Homo sapiens Translocon-associated protein subunit gamma (SSR3) (entries 1 to 275 of 550)

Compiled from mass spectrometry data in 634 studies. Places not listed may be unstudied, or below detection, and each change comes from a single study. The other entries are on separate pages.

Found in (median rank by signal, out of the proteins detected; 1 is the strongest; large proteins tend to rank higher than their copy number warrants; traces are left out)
• exocrine pancreas  rank 220 of 5800 (2 studies, 170 to 270)
• liver spheroids  rank 270 of 5900 (1 study)
• iPSC-derived endothelial cells  rank 440 of 6700 (1 study)
• metastatic pancreatic ductal adenocarcinoma tumor  rank 480 of 7000 (1 study)
• BEAS-2B cells  rank 310 of 2500 (1 study)
• cholangiocytes  rank 550 of 7500 (1 study)
• bile duct  rank 450 of 4600 (1 study)
• Ishikawa cells  rank 550 of 6800 (1 study)
• T-REx-293 cells  rank 630 of 8900 (1 study)
• TIG-3 cells  rank 550 of 6700 (1 study)
• intestinal organoid monolayers (Homo sapiens with microbial community)  rank 540 of 6300 (1 study)
• iPSC-derived cardioids  rank 470 of 4600 (1 study)
• CuFi-5 cells  rank 430 of 3700 (1 study)
• articular chondrocytes  rank 610 of 7200 (1 study)
• BE(2)-C cells  rank 630 of 7400 (1 study)
• OMM2.5 cells  rank 450 of 3400 (1 study)
• coronary artery smooth muscle cells  rank 530 of 4000 (1 study)
• SK-N-BE(2)-C cells  rank 570 of 4700 (1 study)
• cardiac fibroblasts  rank 530 of 3900 (1 study)
• DAOY cells  rank 750 of 7000 (1 study)
• mesenchymal stem cells  rank 760 of 6800 (3 studies, 360 to 2500)
• umbilical vein endothelial cells  rank 680 of 5400 (3 studies, 550 to 2000)
• SiHa cells (Homo sapiens with Human papillomavirus type 16)  rank 620 of 3900 (1 study)
• IMR-90 cells  rank 850 of 7500 (1 study)
• A549 cells (Homo sapiens with Influenza A virus)  rank 950 of 8800 (2 studies, 820 to 1100)
• SCC-25 cells  rank 580 of 3300 (1 study)
• CD8+ CAR-T cells  rank 820 of 6400 (1 study)
• T-ALL cells  rank 900 of 7500 (1 study)
• pancreatic islets  rank 810 of 5800 (2 studies, 640 to 980)
• fibroblasts  rank 730 of 4700 (2 studies, 600 to 860)
• prostate cancer cells  rank 980 of 8400 (2 studies, 800 to 1200)
• C3A cells  rank 640 of 3400 (1 study)
• TT cells  rank 1000 of 8100 (1 study)
• CD4+ T cells  rank 1000 of 7700 (2 studies, 580 to 1500)
• limbal epithelial stem cells  rank 760 of 4100 (1 study)
• SEM cells  rank 1100 of 8100 (1 study)
• AC16 cells  rank 960 of 6500 (2 studies, 920 to 1000)
• liver sinusoidal endothelial cells  rank 1000 of 6800 (1 study)
• primary hepatocytes  rank 920 of 5400 (2 studies, 670 to 1200)
• Hs 578T cells  rank 960 of 5800 (1 study)
• hepatic stellate cells  rank 1000 of 6400 (1 study)
• KM12 cells  rank 850 of 4300 (1 study)
• LS174T cells  rank 1000 of 6000 (1 study)
• intracellular in epithelial cells (Pseudomonas aeruginosa with Homo sapiens)  rank 850 of 4200 (1 study)
• liver microtissues  rank 480 of 1300 (1 study)
• HepG2 cells  rank 1100 of 7000 (16 studies, middle half 700 to 2000)
• LNCaP AI cells  rank 1100 of 6700 (1 study)
• aortic smooth muscle cells  rank 980 of 5300 (1 study)
• HL-60 cells  rank 1000 of 5500 (2 studies)
• CD8+ T cell clones  rank 750 of 2800 (1 study)
• T47D cells  rank 880 of 3800 (5 studies, 360 to 1700)
• breast tumor  rank 1100 of 5400 (2 studies, 930 to 1200)
• HSC-6 cells  rank 820 of 3200 (1 study)
• lung tumor  rank 1200 of 6600 (3 studies, 650 to 1300)
• KGN cells  rank 930 of 4100 (3 studies, 740 to 1700)
• dermal lymphatic endothelial cells  rank 1000 of 4600 (1 study)
• dermal fibroblasts  rank 1100 of 5700 (8 studies, middle half 590 to 1500)
• HCC1937 cells  rank 950 of 4100 (1 study)
• neural stem cells  rank 1400 of 8400 (2 studies, 1300 to 1400)
• pancreas  rank 1000 of 4500 (5 studies, 540 to 1600)
• NCI-H23 cells  rank 1200 of 6100 (2 studies, 990 to 1300)
• oral squamous cell carcinoma  rank 1000 of 4600 (1 study)
• iPSC-derived astrocytes  rank 1300 of 6900 (3 studies, 1200 to 1700)
• cultured cancer cells  rank 1400 of 8300 (1 study)
• LP-1 cells  rank 1400 of 8100 (1 study)
• pancreatic neuroendocrine neoplasm  rank 1300 of 7000 (1 study)
• intermediate monocytes  rank 1000 of 4100 (1 study)
• microglia  rank 1300 of 7200 (1 study)
• pancreatic tumor  rank 1400 of 7600 (3 studies, 1200 to 4600)
• telencephalic organoids  rank 1300 of 5900 (1 study)
• QBI-293 cells  rank 1400 of 7000 (1 study)
• SW620 cells  rank 1400 of 7200 (2 studies, 1100 to 1700)
• proximal tubular epithelial cells  rank 1300 of 6400 (1 study)
• macrophages  rank 1000 of 3600 (2 studies, 860 to 1200)
• OPM-2 cells  rank 1500 of 8100 (1 study)
• HT-29 cells  rank 1500 of 7500 (5 studies, 1000 to 3700)
• monocyte-derived macrophages  rank 1100 of 4300 (7 studies, 560 to 2800)
• placenta barrier model  rank 1400 of 7000 (1 study)
• induced hepatocytes  rank 1300 of 5900 (1 study)
• differentiated neural progenitor cells  rank 1300 of 5900 (1 study)
• HSMM-C3 cells  rank 1100 of 4100 (1 study)
• K562 cells  rank 1400 of 6200 (13 studies, middle half 1100 to 1900)
• jejunal enteroids  rank 1400 of 6700 (1 study)
• lung adenocarcinoma cells  rank 1500 of 7100 (2 studies)
• RPMI-8226 cells  rank 1400 of 6200 (2 studies, 510 to 2300)
• HMC3 cells  rank 1600 of 8100 (2 studies, 560 to 2700)
• trophectoderm stem cells  rank 1000 of 3000 (1 study)
• LPS141 cells  rank 1500 of 6600 (1 study)
• WI-38 cells  rank 920 of 2500 (1 study)
• OKF6/TERT1 cells  rank 1200 of 4100 (1 study)
• ovarian carcinoma  rank 1200 of 4400 (1 study)
• MUTZ-3 cells  rank 1200 of 4200 (1 study)
• RERF-LC-KJ cells  rank 1100 of 3300 (1 study)
• Mast97 cells  rank 1700 of 8700 (1 study)
• liver metastasis  rank 1600 of 7000 (1 study)
• SK-MEL-2 cells  rank 1500 of 6600 (1 study)
• NCI-H2030 cells  rank 1400 of 5600 (2 studies, 1100 to 1700)
• H441 cells  rank 1600 of 7600 (3 studies, 500 to 1700)
• aortic endothelial cells  rank 1100 of 3700 (1 study)
• jejunal enterocytes  rank 1500 of 6200 (1 study)
• bone marrow mesenchymal stem cells  rank 1000 of 2900 (2 studies, 390 to 1600)
• MAST109 cells  rank 1800 of 8700 (1 study)
• KCNR cells  rank 1800 of 8700 (1 study)
• THP-1 cells  rank 1500 of 6100 (9 studies, middle half 980 to 2300)
• iPSC-derived astrocytes (Homo sapiens with JC polyomavirus)  rank 1700 of 7600 (1 study)
• SH-SY5Y cells  rank 1700 of 7500 (8 studies, middle half 1200 to 2900)
• gastric cancer cell lines  rank 1700 of 7500 (1 study)
• jejunal mucosa  rank 1600 of 6400 (1 study)
• exocrine pancreas parenchyma  rank 980 of 2500 (1 study)
• MO3.13 cells  rank 820 of 1700 (1 study)
• thoracic aorta  rank 1600 of 6800 (1 study)
• 22Rv1 cells  rank 1500 of 6000 (5 studies, 760 to 2200)
• LUHMES cells  rank 1400 of 4700 (2 studies, 1200 to 1500)
• 3D bone model  rank 1200 of 3300 (1 study)
• induced pluripotent stem cells  rank 1700 of 7600 (8 studies, middle half 1200 to 2500)
• iPSC-derived cardiomyocytes  rank 1600 of 6200 (3 studies, 1500 to 4300)
• glioblastoma stem cells  rank 1000 of 2500 (1 study)
• OCI cells  rank 1100 of 2900 (1 study)
• granulosa cells  rank 1300 of 4000 (2 studies, 870 to 1700)
• hepatocytes  rank 1200 of 3500 (7 studies, 870 to 2100)
• trophectoderm-like cells  rank 1900 of 8600 (1 study)
• glioblastoma cells  rank 1600 of 6400 (5 studies, 550 to 4900)
• MelJuSo cells  rank 1500 of 5000 (2 studies, 1100 to 1900)
• Huh7 cells  rank 1900 of 8200 (5 studies, 1100 to 3800)
• SNU-387 cells  rank 1700 of 6300 (2 studies, 1000 to 2300)
• valve interstitial cells  rank 1800 of 7600 (1 study)
• bronchoalveolar lavage fluid  rank 1400 of 4600 (1 study)
• stratum corneum  rank 1300 of 3500 (1 study)
• bone marrow stromal stem cells  rank 1300 of 3700 (1 study)
• lung  rank 1700 of 5900 (4 studies, 620 to 2200)
• MKN45 cells  rank 1100 of 2400 (1 study)
• midbrain organoids  rank 1700 of 6300 (1 study)
• breast  rank 1300 of 3500 (2 studies, 570 to 2000)
• Panc-1 cells  rank 1800 of 6600 (5 studies, 790 to 2300)
• brain microvascular endothelial cells  rank 1500 of 4500 (4 studies, 1100 to 1800)
• DLD-1 cells  rank 1900 of 7800 (4 studies, 790 to 2600)
• head and neck squamous cell carcinoma tumor  rank 2100 of 9200 (1 study)
• PSN1 cells  rank 2100 of 8900 (1 study)
• U1 cells (Homo sapiens with Human immunodeficiency virus 1)  rank 1800 of 6400 (1 study)
• PEO1 cells  rank 1800 of 6300 (1 study)
• skin fibroblasts  rank 1500 of 4500 (4 studies, 700 to 3000)
• NCI-H660 cells  rank 2200 of 9500 (1 study)
• SK-OV-3 cells  rank 1600 of 4800 (1 study)
• A673 cells  rank 1700 of 5900 (2 studies, 1700 to 1800)
• OE33 cells  rank 1700 of 5500 (1 study)
• LNCaP cells  rank 2000 of 7700 (2 studies, 1800 to 2100)
• HT-1080 cells  rank 2100 of 8200 (3 studies, 1400 to 3400)
• U2OS cells  rank 1900 of 6600 (5 studies, 1100 to 3700)
• pericytes  rank 1900 of 6500 (1 study)
• HAP1 cells  rank 1900 of 7100 (8 studies, middle half 1500 to 3000)
• ABC-1 cells  rank 1300 of 3300 (1 study)
• monocyte-derived mature dendritic cells (Homo sapiens with Human alphaherpesvirus 2)  rank 1400 of 3900 (1 study)
• liver  rank 1600 of 4900 (15 studies, middle half 1400 to 1700)
• PC-3 cells  rank 2000 of 7200 (6 studies, 1100 to 3500)
• keratinocytes  rank 1500 of 4300 (3 studies, 540 to 1800)
• decidua  rank 1000 of 1900 (1 study)
• HCT116 cells  rank 2000 of 6900 (14 studies, middle half 1100 to 2700)
• Calu-3 cells  rank 2000 of 7400 (2 studies, 1000 to 3100)
• mature monocyte-derived dendritic cells  rank 1500 of 3800 (1 study)
• adrenal gland  rank 2000 of 6900 (2 studies, 1600 to 2300)
• OV231 cells  rank 2000 of 7200 (1 study)
• hepatocyte spheroids  rank 1400 of 3400 (2 studies, 1100 to 1700)
• podocytes  rank 1200 of 2700 (2 studies)
• MDA-MB-231 cells  rank 1700 of 5000 (18 studies, middle half 1200 to 2100)
• iPSC-derived neurons  rank 2000 of 6900 (5 studies, 460 to 2300)
• KG-1a cells  rank 1900 of 6000 (1 study)
• mature monocyte-derived dendritic cells (Homo sapiens with human herpesvirus 1)  rank 1500 of 3800 (1 study)
• monocyte-derived mature dendritic cells (Homo sapiens with Human alphaherpesvirus 1)  rank 1600 of 3900 (1 study)
• PLB-985 cells  rank 1900 of 5900 (1 study)
• 92-1 cells  rank 1400 of 2900 (1 study)
• RKO cells  rank 2100 of 7000 (5 studies, 800 to 3500)
• SK-MEL-28 cells  rank 2100 of 7000 (2 studies, 1200 to 3000)
• meibomian gland carcinoma cells  rank 1500 of 3800 (1 study)
• cerebral organoids  rank 2100 of 6800 (3 studies, 2000 to 2800)
• skin tumor  rank 2000 of 6500 (1 study)
• neurons  rank 1900 of 5800 (1 study)
• double-positive cells  rank 1900 of 5800 (1 study)
• Kasumi-1 cells  rank 2000 of 5900 (1 study)
• SW480 and SW620 cells  rank 1500 of 3700 (1 study)
• HUVEC  rank 2100 of 6500 (3 studies, 570 to 3000)
• HepaRG cells  rank 1100 of 1800 (1 study)
• ARPE-19 cells  rank 2100 of 6600 (2 studies, 1500 to 2700)
• enteroids  rank 2000 of 6300 (1 study)
• monocyte-derived mature dendritic cells  rank 1600 of 3900 (1 study)
• SW1463 cells  rank 2400 of 8600 (1 study)
• kidney tubular epithelial cells  rank 2500 of 9200 (1 study)
• HUVEC-CS cells  rank 2000 of 5900 (1 study)
• WM239A cells  rank 2200 of 7200 (1 study)
• astrocytes  rank 1800 of 4800 (2 studies, 1000 to 2600)
• CHME3 cells  rank 1600 of 3800 (1 study)
• HFF-1 cells (Homo sapiens with Human betaherpesvirus 5)  rank 1900 of 5100 (1 study)
• EA.hy926 cells  rank 2400 of 7900 (2 studies, 1400 to 3300)
• SUM159PT cells  rank 2100 of 6400 (2 studies, 1500 to 2800)
• sperm  rank 1800 of 4500 (4 studies, 940 to 3400)
• NCI-H929 cells  rank 2500 of 8500 (1 study)
• HepAD38 cells  rank 1800 of 4400 (1 study)
• ME-1 cells  rank 2000 of 5800 (1 study)
• UT-7 cells  rank 2100 of 5900 (1 study)
• UPMD2 cells  rank 1500 of 3200 (1 study)
• COR-L24 cells  rank 2500 of 8500 (1 study)
• cardiac organoids  rank 2200 of 6600 (1 study)
• SKM-1 cells  rank 2100 of 6000 (1 study)
• esophageal epithelium  rank 1400 of 2500 (1 study)
• NB4 cells  rank 1900 of 4900 (2 studies, 1500 to 2300)
• platelets  rank 1600 of 3500 (3 studies, 1600 to 1800)
• HEK293 cells  rank 2300 of 6800 (26 studies, middle half 1700 to 2800)
• Capan-2 cells  rank 2000 of 4900 (1 study)
• ML-2 cells  rank 2100 of 5800 (1 study)
• RPE1 cells  rank 2000 of 5100 (2 studies, 1600 to 2400)
• N/TERT-1 keratinocytes  rank 2300 of 6900 (1 study)
• SU-DIPGXIII cells  rank 1400 of 2600 (1 study)
• B-ALL cells  rank 1200 of 1800 (1 study)
• placental villi (Homo sapiens with Zika virus)  rank 1600 of 3200 (1 study)
• EGI-1 cells  rank 2200 of 5800 (1 study)
• A375 cells  rank 2300 of 6800 (7 studies, 910 to 3000)
• MV4-11 cells  rank 2300 of 6700 (5 studies, 570 to 3800)
• THP-1 macrophages  rank 2100 of 5500 (3 studies, 1500 to 2600)
• bone marrow plasma cells  rank 2000 of 4900 (2 studies, 780 to 3300)
• SK-N-BE(2) cells  rank 2300 of 6600 (2 studies, 1400 to 3300)
• Mono-Mac-6 cells  rank 2200 of 6000 (1 study)
• MOLM-13 cells  rank 2500 of 7600 (2 studies, 1900 to 3200)
• mature monocyte-derived dendritic cells (Homo sapiens with human herpesvirus 2)  rank 1800 of 3800 (1 study)
• lymphoma cell lines  rank 2800 of 9100 (1 study)
• KYSE-270 cells  rank 2700 of 8300 (1 study)
• KG-1 cells  rank 2300 of 6000 (1 study)
• embryonic stem cells  rank 2700 of 8000 (4 studies, 1700 to 3800)
• UMRC-2 cells  rank 1500 of 2400 (1 study)
• MM6 cells  rank 2300 of 5900 (1 study)
• RPTEC/TERT1 cells  rank 1900 of 4000 (1 study)
• AGS cells  rank 2200 of 5300 (3 studies, 1500 to 4100)
• H226 cells  rank 1700 of 3100 (1 study)
• Ewing sarcoma cells  rank 2600 of 7300 (1 study)
• U937 cells  rank 2400 of 6100 (4 studies, 1600 to 3400)
• SU.86.86 cells  rank 2700 of 7900 (1 study)
• monocytes (Homo sapiens with Zika virus)  rank 1600 of 2800 (1 study)
• retinal pigment epithelium  rank 2500 of 7100 (1 study)
• HPNE cells  rank 2100 of 4900 (1 study)
• dermal microvascular endothelial cells  rank 2500 of 6700 (2 studies, 2200 to 2700)
• MM.1S cells  rank 2300 of 5900 (5 studies, 500 to 4700)
• MRC-5 cells  rank 2100 of 4700 (2 studies, 490 to 3700)
• EOL-1 cells  rank 2300 of 5900 (1 study)
• OCI-AML2 cells  rank 2400 of 6100 (1 study)
• U-87 MG cells  rank 2600 of 7400 (3 studies, 930 to 4400)
• SIG-M5 cells  rank 2300 of 5800 (1 study)
• gingival fibroblasts (Homo sapiens with Human alphaherpesvirus 1)  rank 2200 of 5200 (1 study)
• OCI-AML5 cells  rank 2400 of 5900 (1 study)
• pericytes (Homo sapiens with Human immunodeficiency virus 1 with Severe acute respiratory syndrome coronavirus 2)  rank 2500 of 6500 (1 study)
• placental villi  rank 1800 of 3200 (1 study)
• A549 cells (Homo sapiens with Human adenovirus C serotype 5)  rank 2300 of 5600 (1 study)
• MDA-MB-468 cells  rank 2900 of 8800 (2 studies, 2600 to 3200)
• RH36 cells  rank 2000 of 4300 (1 study)
• SW1990 cells  rank 2600 of 7000 (1 study)
• BT-20 cells  rank 2800 of 8100 (1 study)
• Huh7 cells (Homo sapiens with Severe acute respiratory syndrome coronavirus 2)  rank 2400 of 5900 (2 studies, 2200 to 2500)
• MCF-7 cells  rank 2600 of 6900 (13 studies, middle half 1900 to 3500)
• MIA PaCa-2 cells  rank 2600 of 6800 (5 studies, 1300 to 4200)
• chronic lymphocytic leukemia cells  rank 2000 of 4000 (2 studies, 1600 to 2300)
• A549-ACE2 cells  rank 2400 of 5700 (3 studies, 2100 to 3000)
• nasal mucosa  rank 2000 of 4000 (1 study)
• kidney cortex  rank 2200 of 4600 (2 studies, 1800 to 2500)
• colorectal adenoma  rank 2300 of 5200 (2 studies, 1500 to 3100)
• UPMM2 cells  rank 1700 of 3000 (1 study)
• ovarian tumor  rank 2700 of 7300 (1 study)
• BT-549 cells  rank 2700 of 7200 (2 studies, 1100 to 4300)
• PL-21 cells  rank 2400 of 5700 (1 study)
• pericytes (Homo sapiens with Severe acute respiratory syndrome coronavirus 2)  rank 2600 of 6500 (1 study)
• intestinal epithelial cell monolayers  rank 2400 of 5500 (1 study)
• H4 neuroglioma cells  rank 1900 of 3500 (1 study)
• myoblasts (Homo sapiens with Zika virus)  rank 1900 of 3300 (1 study)
• monocytes  rank 1900 of 3400 (2 studies, 1700 to 2100)
• OVCAR-3 cells  rank 3000 of 8700 (2 studies, 2400 to 3700)
• HEK293T cells  rank 2600 of 6300 (18 studies, middle half 1400 to 3200)
• HPAC cells  rank 2600 of 6100 (1 study)
• pancreatic stroma  rank 2500 of 5300 (1 study)
• Hep3B2.1-7 cells  rank 2700 of 6600 (1 study)